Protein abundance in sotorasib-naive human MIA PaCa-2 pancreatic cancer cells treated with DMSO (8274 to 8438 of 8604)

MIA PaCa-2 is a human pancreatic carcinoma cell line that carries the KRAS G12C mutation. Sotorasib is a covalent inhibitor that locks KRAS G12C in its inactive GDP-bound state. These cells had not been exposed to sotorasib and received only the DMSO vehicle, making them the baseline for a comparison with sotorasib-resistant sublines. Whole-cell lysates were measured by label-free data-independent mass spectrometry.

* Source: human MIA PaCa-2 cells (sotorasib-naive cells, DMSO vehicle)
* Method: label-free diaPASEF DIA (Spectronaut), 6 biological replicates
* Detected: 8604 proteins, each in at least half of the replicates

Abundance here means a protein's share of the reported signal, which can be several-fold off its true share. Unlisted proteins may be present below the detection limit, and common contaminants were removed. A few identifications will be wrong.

{"Gene name": "NYNRIN", "Protein": "Protein NYNRIN", "Share (ppm)": 1.7}
{"Gene name": "ZNF3", "Protein": "Zinc finger protein 3", "Share (ppm)": 1.7}
{"Gene name": "CDHR5", "Protein": "Cadherin-related family member 5", "Share (ppm)": 1.7}
{"Gene name": "CRTC1", "Protein": "CREB-regulated transcription coactivator 1", "Share (ppm)": 1.7}
{"Gene name": "TCHP", "Protein": "Trichoplein keratin filament-binding protein", "Share (ppm)": 1.7}
{"Gene name": "ZNF652", "Protein": "Zinc finger protein 652", "Share (ppm)": 1.7}
{"Gene name": "SH2D3A", "Protein": "SH2 domain-containing protein 3A", "Share (ppm)": 1.7}
{"Gene name": "CSPP1", "Protein": "Centrosome and spindle pole associated protein 1", "Share (ppm)": 1.7}
{"Gene name": "GMCL1", "Protein": "Germ cell-less protein-like 1", "Share (ppm)": 1.7}
{"Gene name": "MLF1", "Protein": "Myeloid leukemia factor 1", "Share (ppm)": 1.7}
{"Gene name": "DTNA", "Protein": "Dystrobrevin alpha", "Share (ppm)": 1.7}
{"Gene name": "MZT2A", "Protein": "Mitotic-spindle organizing protein 2A", "Share (ppm)": 1.7}
{"Gene name": "FSD1L", "Protein": "FSD1-like protein", "Share (ppm)": 1.7}
{"Gene name": "SIAH2", "Protein": "E3 ubiquitin-protein ligase SIAH2", "Share (ppm)": 1.7}
{"Gene name": "AMT", "Protein": "Aminomethyltransferase, mitochondrial", "Share (ppm)": 1.7}
{"Gene name": "ITGB6", "Protein": "Integrin beta-6", "Share (ppm)": 1.7}
{"Gene name": "PCGF5", "Protein": "Polycomb group RING finger protein 5", "Share (ppm)": 1.7}
{"Gene name": "ECHDC2", "Protein": "Enoyl-CoA hydratase domain-containing protein 2, mitochondrial", "Share (ppm)": 1.7}
{"Gene name": "F3", "Protein": "Tissue factor", "Share (ppm)": 1.7}
{"Gene name": "AREG", "Protein": "Amphiregulin", "Share (ppm)": 1.7}
{"Gene name": "ATP10B", "Protein": "Phospholipid-transporting ATPase", "Share (ppm)": 1.7}
{"Gene name": "GCHFR", "Protein": "GTP cyclohydrolase 1 feedback regulatory protein", "Share (ppm)": 1.7}
{"Gene name": "C1QC", "Protein": "Complement C1q subcomponent subunit C", "Share (ppm)": 1.7}
{"Gene name": "LONRF2", "Protein": "LON peptidase N-terminal domain and RING finger protein 2", "Share (ppm)": 1.7}
{"Gene name": "PFKFB4", "Protein": "6-phosphofructo-2-kinase/fructose-2,6-bisphosphatase 4", "Share (ppm)": 1.7}
{"Gene name": "FERRY3", "Protein": "Ferry endosomal RAB5 effector complex subunit 3", "Share (ppm)": 1.7}
{"Gene name": "CARD6", "Protein": "Caspase recruitment domain-containing protein 6", "Share (ppm)": 1.7}
{"Gene name": "IKBKE", "Protein": "Inhibitor of nuclear factor kappa-B kinase subunit epsilon", "Share (ppm)": 1.7}
{"Gene name": "FOXO3B", "Protein": "Forkhead box protein O3B", "Share (ppm)": 1.7}
{"Gene name": "TMEM65", "Protein": "Transmembrane protein 65", "Share (ppm)": 1.7}
{"Gene name": "DCLK2", "Protein": "Serine/threonine-protein kinase DCLK2", "Share (ppm)": 1.7}
{"Gene name": "GRAMD1B", "Protein": "Protein Aster-B", "Share (ppm)": 1.7}
{"Gene name": "TUFT1", "Protein": "Tuftelin", "Share (ppm)": 1.7}
{"Gene name": "PARD3B", "Protein": "Partitioning defective 3 homolog B", "Share (ppm)": 1.7}
{"Gene name": "CFAP97", "Protein": "Cilia- and flagella-associated protein 97", "Share (ppm)": 1.7}
{"Gene name": "SH3TC2", "Protein": "SH3 domain and tetratricopeptide repeat-containing protein 2", "Share (ppm)": 1.7}
{"Gene name": "RASEF", "Protein": "Ras and EF-hand domain-containing protein", "Share (ppm)": 1.7}
{"Gene name": "EEIG1", "Protein": "Early estrogen-induced gene 1 protein", "Share (ppm)": 1.7}
{"Gene name": "SEPTIN5", "Protein": "Septin-5", "Share (ppm)": 1.7}
{"Gene name": "LCORL", "Protein": "Ligand-dependent nuclear receptor corepressor-like protein", "Share (ppm)": 1.7}
{"Gene name": "ZNF555", "Protein": "Zinc finger protein 555", "Share (ppm)": 1.7}
{"Gene name": "GPRIN3", "Protein": "G protein-regulated inducer of neurite outgrowth 3", "Share (ppm)": 1.7}
{"Gene name": "NNMT", "Protein": "Nicotinamide N-methyltransferase", "Share (ppm)": 1.7}
{"Gene name": "IFT43", "Protein": "Intraflagellar transport protein 43 homolog", "Share (ppm)": 1.7}
{"Gene name": "ZFP1", "Protein": "Zinc finger protein 1 homolog", "Share (ppm)": 1.7}
{"Gene name": "ZNF256", "Protein": "Zinc finger protein 256", "Share (ppm)": 1.7}
{"Gene name": "TMEM30B", "Protein": "Cell cycle control protein 50B", "Share (ppm)": 1.7}
{"Gene name": "STX1B", "Protein": "Syntaxin-1B", "Share (ppm)": 1.7}
{"Gene name": "MUC1", "Protein": "Mucin-1", "Share (ppm)": 1.7}
{"Gene name": "ZNF709", "Protein": "Zinc finger protein 709", "Share (ppm)": 1.7}
{"Gene name": "SNCA", "Protein": "Alpha-synuclein", "Share (ppm)": 1.7}
{"Gene name": "FBRSL1", "Protein": "Fibrosin like 1", "Share (ppm)": 1.7}
{"Gene name": "TIGD2", "Protein": "Tigger transposable element-derived protein 2", "Share (ppm)": 1.7}
{"Gene name": "UGT8", "Protein": "2-hydroxyacylsphingosine 1-beta-galactosyltransferase", "Share (ppm)": 1.7}
{"Gene name": "MAP3K1", "Protein": "Mitogen-activated protein kinase kinase kinase 1", "Share (ppm)": 1.7}
{"Gene name": "FA2H", "Protein": "Fatty acid 2-hydroxylase", "Share (ppm)": 1.7}
{"Gene name": "ERICH5", "Protein": "Glutamate-rich protein 5", "Share (ppm)": 1.7}
{"Gene name": "MDK", "Protein": "Midkine", "Share (ppm)": 1.7}
{"Gene name": "STEAP4", "Protein": "Metalloreductase STEAP4", "Share (ppm)": 1.7}
{"Gene name": "CHST5", "Protein": "Carbohydrate sulfotransferase 5", "Share (ppm)": 1.6}
{"Gene name": "PIK3R3", "Protein": "Phosphatidylinositol 3-kinase regulatory subunit gamma", "Share (ppm)": 1.6}
{"Gene name": "CCDC77", "Protein": "Coiled-coil domain-containing protein 77", "Share (ppm)": 1.6}
{"Gene name": "CASP1", "Protein": "Caspase-1", "Share (ppm)": 1.6}
{"Gene name": "SLC2A10", "Protein": "Solute carrier family 2, facilitated glucose transporter member 10", "Share (ppm)": 1.6}
{"Gene name": "NHS", "Protein": "Actin remodeling regulator NHS", "Share (ppm)": 1.6}
{"Gene name": "CARMIL2", "Protein": "Capping protein, Arp2/3 and myosin-I linker protein 2", "Share (ppm)": 1.6}
{"Gene name": "JMJD4", "Protein": "2-oxoglutarate and iron-dependent oxygenase JMJD4", "Share (ppm)": 1.6}
{"Gene name": "SLC1A3", "Protein": "Excitatory amino acid transporter 1", "Share (ppm)": 1.6}
{"Gene name": "ZNF48", "Protein": "Zinc finger protein 48", "Share (ppm)": 1.6}
{"Gene name": "PAG1", "Protein": "Phosphoprotein associated with glycosphingolipid-enriched microdomains 1", "Share (ppm)": 1.6}
{"Gene name": "WDR19", "Protein": "WD repeat-containing protein 19", "Share (ppm)": 1.6}
{"Gene name": "TPBG", "Protein": "Trophoblast glycoprotein", "Share (ppm)": 1.6}
{"Gene name": "FZD7", "Protein": "Frizzled-7", "Share (ppm)": 1.6}
{"Gene name": "IKZF2", "Protein": "Zinc finger protein Helios", "Share (ppm)": 1.6}
{"Gene name": "SPINK1", "Protein": "Serine protease inhibitor Kazal-type 1", "Share (ppm)": 1.6}
{"Gene name": "SOWAHA", "Protein": "Ankyrin repeat domain-containing protein SOWAHA", "Share (ppm)": 1.6}
{"Gene name": "CRYAB", "Protein": "Alpha-crystallin B chain", "Share (ppm)": 1.6}
{"Gene name": "EIF4EBP3", "Protein": "Eukaryotic translation initiation factor 4E-binding protein 3", "Share (ppm)": 1.6}
{"Gene name": "AFMID", "Protein": "Kynurenine formamidase", "Share (ppm)": 1.6}
{"Gene name": "ZNF174", "Protein": "Zinc finger protein 174", "Share (ppm)": 1.6}
{"Gene name": "DNMT3B", "Protein": "DNA (cytosine-5)-methyltransferase 3B", "Share (ppm)": 1.6}
{"Gene name": "IFIT2", "Protein": "Interferon-induced protein with tetratricopeptide repeats 2", "Share (ppm)": 1.6}
{"Gene name": "EGFL7", "Protein": "Epidermal growth factor-like protein 7", "Share (ppm)": 1.6}
{"Gene name": "IYD", "Protein": "Iodotyrosine deiodinase 1", "Share (ppm)": 1.6}
{"Gene name": "KATNBL1", "Protein": "KATNB1-like protein 1", "Share (ppm)": 1.6}
{"Gene name": "MFSD3", "Protein": "Major facilitator superfamily domain-containing protein 3", "Share (ppm)": 1.6}
{"Gene name": "FABP3", "Protein": "Fatty acid-binding protein, heart", "Share (ppm)": 1.6}
{"Gene name": "HINFP", "Protein": "Histone H4 transcription factor", "Share (ppm)": 1.6}
{"Gene name": "ZBTB14", "Protein": "Zinc finger and BTB domain-containing protein 14", "Share (ppm)": 1.6}
{"Gene name": "ACKR3", "Protein": "Atypical chemokine receptor 3", "Share (ppm)": 1.6}
{"Gene name": "SLC45A1", "Protein": "Proton-associated sugar transporter A", "Share (ppm)": 1.6}
{"Gene name": "MYH8", "Protein": "Myosin-8", "Share (ppm)": 1.6}
{"Gene name": "CNN1", "Protein": "Calponin-1", "Share (ppm)": 1.6}
{"Gene name": "AGT", "Protein": "Angiotensinogen", "Share (ppm)": 1.6}
{"Gene name": "REPS2", "Protein": "RalBP1-associated Eps domain-containing protein 2", "Share (ppm)": 1.6}
{"Gene name": "SASH1", "Protein": "SAM and SH3 domain-containing protein 1", "Share (ppm)": 1.6}
{"Gene name": "CLIC5", "Protein": "Chloride intracellular channel protein 5", "Share (ppm)": 1.6}
{"Gene name": "TAGLN3", "Protein": "Transgelin-3", "Share (ppm)": 1.6}
{"Gene name": "GPRASP2", "Protein": "G-protein coupled receptor-associated sorting protein 2", "Share (ppm)": 1.6}
{"Gene name": "SYNC", "Protein": "Syncoilin", "Share (ppm)": 1.6}
{"Gene name": "TSPAN13", "Protein": "Tetraspanin-13", "Share (ppm)": 1.6}
{"Gene name": "CEP72", "Protein": "Centrosomal protein of 72 kDa", "Share (ppm)": 1.6}
{"Gene name": "BTNL8", "Protein": "Butyrophilin-like protein 8", "Share (ppm)": 1.6}
{"Gene name": "ACTL6B", "Protein": "Actin-like protein 6B", "Share (ppm)": 1.6}
{"Gene name": "YOD1", "Protein": "Ubiquitin thioesterase OTU1", "Share (ppm)": 1.6}
{"Gene name": "NUDT7", "Protein": "Peroxisomal coenzyme A diphosphatase NUDT7", "Share (ppm)": 1.6}
{"Gene name": "CCDC28A", "Protein": "Coiled-coil domain-containing protein 28A", "Share (ppm)": 1.6}
{"Gene name": "HTRA1", "Protein": "Serine protease HTRA1", "Share (ppm)": 1.6}
{"Gene name": "BMERB1", "Protein": "bMERB domain-containing protein 1", "Share (ppm)": 1.6}
{"Gene name": "KDF1", "Protein": "Keratinocyte differentiation factor 1", "Share (ppm)": 1.6}
{"Gene name": "COL17A1", "Protein": "Collagen alpha-1(XVII) chain", "Share (ppm)": 1.6}
{"Gene name": "MINDY1", "Protein": "Ubiquitin carboxyl-terminal hydrolase MINDY-1", "Share (ppm)": 1.6}
{"Gene name": "MLLT6", "Protein": "Protein AF-17", "Share (ppm)": 1.5}
{"Gene name": "ERN1", "Protein": "Serine/threonine-protein kinase/endoribonuclease IRE1", "Share (ppm)": 1.5}
{"Gene name": "SLC6A19", "Protein": "Sodium-dependent neutral amino acid transporter B(0)AT1", "Share (ppm)": 1.5}
{"Gene name": "FOXO3", "Protein": "Forkhead box protein O3", "Share (ppm)": 1.5}
{"Gene name": "SYNGR3", "Protein": "Synaptogyrin-3", "Share (ppm)": 1.5}
{"Gene name": "GJB2", "Protein": "Gap junction beta-2 protein", "Share (ppm)": 1.5}
{"Gene name": "PACSIN1", "Protein": "Protein kinase C and casein kinase substrate in neurons protein 1", "Share (ppm)": 1.5}
{"Gene name": "SNX24", "Protein": "Sorting nexin-24", "Share (ppm)": 1.5}
{"Gene name": "HAPLN1", "Protein": "Hyaluronan and proteoglycan link protein 1", "Share (ppm)": 1.5}
{"Gene name": "CEP68", "Protein": "Centrosomal protein 68", "Share (ppm)": 1.5}
{"Gene name": "ASDURF", "Protein": "ASNSD1 upstream open reading frame protein", "Share (ppm)": 1.5}
{"Gene name": "SNAP25", "Protein": "Synaptosomal-associated protein 25", "Share (ppm)": 1.5}
{"Gene name": "LRIG3", "Protein": "Leucine-rich repeats and immunoglobulin-like domains protein 3", "Share (ppm)": 1.5}
{"Gene name": "VGF", "Protein": "Neurosecretory protein VGF", "Share (ppm)": 1.5}
{"Gene name": "FCHSD1", "Protein": "F-BAR and double SH3 domains protein 1", "Share (ppm)": 1.5}
{"Gene name": "SLC12A6", "Protein": "Solute carrier family 12 member 6", "Share (ppm)": 1.5}
{"Gene name": "ZNF581", "Protein": "Zinc finger protein 581", "Share (ppm)": 1.5}
{"Gene name": "ZFP2", "Protein": "Zinc finger protein ZFP2", "Share (ppm)": 1.5}
{"Gene name": "TNFSF10", "Protein": "Tumor necrosis factor ligand superfamily member 10", "Share (ppm)": 1.5}
{"Gene name": "SESTD1", "Protein": "SEC14 domain and spectrin repeat-containing protein 1", "Share (ppm)": 1.5}
{"Gene name": "DSG3", "Protein": "Desmoglein-3", "Share (ppm)": 1.5}
{"Gene name": "IGSF3", "Protein": "Immunoglobulin superfamily member 3", "Share (ppm)": 1.5}
{"Gene name": "C1RL", "Protein": "Complement C1r subcomponent-like protein", "Share (ppm)": 1.5}
{"Gene name": "LGR5", "Protein": "Leucine-rich repeat-containing G-protein coupled receptor 5", "Share (ppm)": 1.5}
{"Gene name": "PIGR", "Protein": "Polymeric immunoglobulin receptor", "Share (ppm)": 1.5}
{"Gene name": "MAB21L4", "Protein": "Protein mab-21-like 4", "Share (ppm)": 1.5}
{"Gene name": "RCSD1", "Protein": "CapZ-interacting protein", "Share (ppm)": 1.5}
{"Gene name": "MUC17", "Protein": "Mucin-17", "Share (ppm)": 1.5}
{"Gene name": "FKBP1C", "Protein": "Peptidyl-prolyl cis-trans isomerase FKBP1C", "Share (ppm)": 1.5}
{"Gene name": "IFT80", "Protein": "Intraflagellar transport protein 80 homolog", "Share (ppm)": 1.5}
{"Gene name": "ZMAT5", "Protein": "Zinc finger matrin-type protein 5", "Share (ppm)": 1.5}
{"Gene name": "B4GALNT1", "Protein": "Beta-1,4 N-acetylgalactosaminyltransferase 1", "Share (ppm)": 1.5}
{"Gene name": "ITGB8", "Protein": "Integrin beta-8", "Share (ppm)": 1.5}
{"Gene name": "ADRA2A", "Protein": "Alpha-2A adrenergic receptor", "Share (ppm)": 1.5}
{"Gene name": "FADS3", "Protein": "Fatty acid desaturase 3", "Share (ppm)": 1.5}
{"Gene name": "CBFA2T2", "Protein": "Protein CBFA2T2", "Share (ppm)": 1.5}
{"Gene name": "FRK", "Protein": "Tyrosine-protein kinase FRK", "Share (ppm)": 1.5}
{"Gene name": "ZNF618", "Protein": "Zinc finger protein 618", "Share (ppm)": 1.5}
{"Gene name": "ZNF700", "Protein": "Zinc finger protein 700", "Share (ppm)": 1.5}
{"Gene name": "KCTD12", "Protein": "BTB/POZ domain-containing protein KCTD12", "Share (ppm)": 1.5}
{"Gene name": "MX2", "Protein": "Interferon-induced GTP-binding protein Mx2", "Share (ppm)": 1.5}
{"Gene name": "SGSM3", "Protein": "Small G protein signaling modulator 3", "Share (ppm)": 1.5}
{"Gene name": "TMOD2", "Protein": "Tropomodulin-2", "Share (ppm)": 1.5}
{"Gene name": "SIDT1", "Protein": "SID1 transmembrane family member 1", "Share (ppm)": 1.5}
{"Gene name": "PTPRE", "Protein": "Receptor-type tyrosine-protein phosphatase epsilon", "Share (ppm)": 1.5}
{"Gene name": "RIN3", "Protein": "Ras and Rab interactor 3", "Share (ppm)": 1.5}
{"Gene name": "GPC4", "Protein": "Glypican-4", "Share (ppm)": 1.5}
{"Gene name": "BASP1", "Protein": "Brain acid soluble protein 1", "Share (ppm)": 1.5}
{"Gene name": "FRMD6", "Protein": "FERM domain-containing protein 6", "Share (ppm)": 1.5}
{"Gene name": "CTSG", "Protein": "Cathepsin G", "Share (ppm)": 1.5}
{"Gene name": "CRACR2B", "Protein": "EF-hand calcium-binding domain-containing protein 4A", "Share (ppm)": 1.5}
{"Gene name": "ZNF7", "Protein": "Zinc finger protein 7", "Share (ppm)": 1.5}
{"Gene name": "MRNIP", "Protein": "MRN complex-interacting protein", "Share (ppm)": 1.5}